== Trypanosoma cruzi Tc00.1047053504153.280 – Uncharacterized protein [Q4E2Q5] ==

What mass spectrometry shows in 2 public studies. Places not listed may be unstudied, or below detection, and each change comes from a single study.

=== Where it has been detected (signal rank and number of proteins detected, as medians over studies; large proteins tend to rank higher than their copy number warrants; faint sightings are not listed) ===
• trypomastigotes [#77 of 3400 (1 study)]
• amastigotes [#110 of 4700 (1 study)]
• cultured cells [#160 of 1900 (1 study)]
• epimastigotes [#460 of 7500 (1 study)]
• cultured cells [#260 of 1900 (1 study)]

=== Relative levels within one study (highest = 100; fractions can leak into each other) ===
• trypomastigotes 100, amastigotes 72, epimastigotes 22

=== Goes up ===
• amastigote vs epimastigote stage [Trypanosoma cruzi CL Brener parasites]: 3.2-fold (n=8)